== Aconitate hydratase 3, mitochondrial (ACO3) in Arabidopsis thaliana ==

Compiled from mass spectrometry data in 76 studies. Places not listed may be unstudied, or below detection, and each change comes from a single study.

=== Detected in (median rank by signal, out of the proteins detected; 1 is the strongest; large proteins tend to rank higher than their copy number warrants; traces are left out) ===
- cell suspension culture: no. 11 of 4800 (1 study)
- cultured cells: no. 110 of 3500 (3 studies, 28 to 280)
- leaf epidermis (Arabidopsis thaliana with Fusarium graminearum): no. 160 of 3600 (1 study)
- mature pollen: no. 170 of 3700 (1 study)
- leaf epidermis: no. 180 of 3700 (1 study)
- root: no. 210 of 4800 (7 studies, 78 to 500)
- seedling: no. 220 of 3800 (19 studies, middle half 120 to 440)
- whole plant: no. 290 of 4600 (5 studies, 72 to 1600)
- leaf: no. 300 of 2500 (15 studies, middle half 210 to 380)
- rosette: no. 340 of 2500 (5 studies, 230 to 840)
- shoot: no. 470 of 4400 (5 studies, 220 to 580)
- seedling (Arabidopsis thaliana with Actinacidiphila cocklensis): no. 420 of 2400 (1 study)
- seedling (Arabidopsis thaliana with Actinacidiphila bryophytorum): no. 450 of 2400 (1 study)
- dry seed: no. 550 of 2800 (1 study)
- seed: no. 460 of 1400 (3 studies, 170 to 680)
- embryo: no. 620 of 1900 (1 study)
- leaf trichomes: no. 540 of 940 (1 study)

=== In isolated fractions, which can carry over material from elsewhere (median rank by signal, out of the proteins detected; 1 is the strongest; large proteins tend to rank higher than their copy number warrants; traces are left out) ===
- cell suspension culture, soluble fraction: no. 19 of 6000 (1 study)
- hypocotyl, cytosol: no. 16 of 2900 (1 study)
- cotyledon, soluble fraction: no. 15 of 1800 (1 study)
- pollen, mitochondria: no. 28 of 880 (1 study)
- chloroplasts: no. 350 of 3700 (1 study)
- leaf, thylakoid membranes: no. 210 of 1100 (1 study)
- leaf, chloroplasts: no. 240 of 1400 (1 study)
- leaf, ammonium sulfate fraction: no. 270 of 1300 (1 study)
- hypocotyl, membranes: no. 230 of 910 (1 study)
- leaf apoplast, apoplastic fluid (Arabidopsis thaliana with Albugo laibachii): no. 360 of 2000 (1 study)
- leaf, apoplastic fluid: no. 330 of 1300 (1 study)
- leaf apoplast, apoplastic fluid: no. 350 of 1400 (2 studies, 260 to 450)
- seed, polysomes: no. 820 of 5300 (1 study)
- seed, monosomes: no. 980 of 6300 (1 study)
- leaf apoplast, apoplastic fluid (Arabidopsis thaliana with Albugo candida): no. 560 of 2000 (1 study)
- root, plasma membrane: no. 1200 of 4800 (1 study)

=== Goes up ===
- roots of Arabidopsis thaliana seedlings | G. diazotrophicus PAL5 volatiles (21 days) vs no volatiles | 2.4-fold (n=3)
- seeds of Arabidopsis thaliana Col-0 | 26 h vs 6 h after imbibition | 2.1-fold (n=3)
- seeds of Arabidopsis thaliana Col-0 | 48 h vs 26 h after imbibition | 1.6-fold (n=3)
- seeds of Arabidopsis thaliana accession Col-0 | imbibed (48 h) vs after-ripened seeds, monosomal fraction | 3.7-fold (n=3)
- seeds of Arabidopsis thaliana accession Col-0 | imbibed (48 h) vs freshly harvested seeds, polysomal fraction | 8.7-fold (n=3)
- seeds of Arabidopsis thaliana accession Cvi-0 | imbibed (48 h) vs after-ripened seeds, monosomal fraction | 1.7-fold (n=3)
- 6-day-old Arabidopsis thaliana Col-0 seedlings | lincomycin vs untreated, in Col-0 | 1.6-fold (n=3)
- 6-day-old Arabidopsis thaliana gun1-102 mutant seedlings | lincomycin vs untreated, in gun1-102 mutant | 1.8-fold (n=3)
- whole Arabidopsis thaliana plants | var1-1 mutant vs wild type, under cold stress at 12 °C | 1.5-fold (n=3)
- Arabidopsis thaliana Col-0 plants | nitrogen starvation vs control with nitrogen | 1.8-fold (n=4)
- Arabidopsis thaliana plants | nitrogen starvation vs control with nitrogen, in atg5 knockout | 1.6-fold (n=4)
- Arabidopsis thaliana plants | nitrogen starvation vs control with nitrogen, in atg7 knockout | 1.5-fold (n=4)
- Arabidopsis thaliana plants | nitrogen starvation vs control with nitrogen, in atg8 nine-gene mutant | 1.5-fold (n=4)

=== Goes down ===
- Arabidopsis thaliana suspension cell cultures | phosphate vs phosphate-starved | 1.7-fold (n=4)
- rosette leaves of hydroponically grown Arabidopsis thaliana Col-0 plants | iron deficiency vs control | 1.6-fold (n=4)
- rosette leaves of hydroponically grown Arabidopsis thaliana Col-0 plants | simultaneous copper and iron deficiency vs control | 1.6-fold (n=4)
- seeds of Arabidopsis thaliana Col-0 | 72 h vs 48 h after imbibition | 1.6-fold (n=3)
- seeds of Arabidopsis thaliana accession Cvi-0 vs seeds of Arabidopsis thaliana accession Col-0 | Cvi-0 vs Col-0, imbibed seeds, monosomal fraction | 4.6-fold (n=3)
- seeds of Arabidopsis thaliana accession Cvi-0 vs seeds of Arabidopsis thaliana accession Col-0 | Cvi-0 vs Col-0, imbibed seeds, polysomal fraction | 7.3-fold (n=3)

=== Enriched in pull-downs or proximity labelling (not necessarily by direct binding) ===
- streptavidin pull-downs of mitochondria from Arabidopsis thaliana root cell cultures | MTF BirA mitochondrial pull-down vs wild-type control pull-down | 3.4-fold (n=3)
- mRACE affinity purifications from Arabidopsis thaliana root cultures | mRACE pull-down of MTF-labelled mitochondria vs wild-type negative control, root cultures | 3.6-fold (n=3)
- mRACE affinity purifications from seedlings of Arabidopsis thaliana | mRACE pull-down of MTF-labelled mitochondria vs wild-type negative control, seedlings | 3-fold (n=4)
- streptavidin pull-downs of biotinylated proteins from Arabidopsis thaliana seedlings | Turbo-FMT pull-down vs Turbo-YFP pull-down | 44-fold (n=2)
- streptavidin pull-downs from 7-day-old Arabidopsis thaliana seedlings expressing TurboID-Venus-ROP6 vs streptavidin pull-downs from 7-day-old Arabidopsis thaliana seedlings expressing TurboID-YFP | TurboID-ROP6 pull-down vs TurboID-YFP alone, both mock-treated | quantified only in ROP6 mock (n=3)

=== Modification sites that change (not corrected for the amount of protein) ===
- K168 ubiquitination (K-ε-GG) (Q9SIB9): 10-day-old Arabidopsis thaliana seedlings | dexamethasone (10 µM, 6 h, VND7 induction) vs mock, in VND7-VP16-GR line | 1.8-fold lower (n=4)